== Rattus norvegicus Grik3 – Glutamate receptor ionotropic, kainate 3 ==

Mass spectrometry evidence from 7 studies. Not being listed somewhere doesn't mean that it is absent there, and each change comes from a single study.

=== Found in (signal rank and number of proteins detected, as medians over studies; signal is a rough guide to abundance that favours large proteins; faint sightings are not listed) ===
- neurointermediate lobe of pituitary; rank 700 of 7400 (2 studies, 580 to 830)
- lateral septum; rank 2400 of 3800 (1 study)
- frontal cortex; rank 3300 of 6700 (1 study)
- cerebellum molecular layer; rank 3400 of 5100 (1 study)
- hippocampus; rank 4800 of 8500 (2 studies, 4600 to 5000)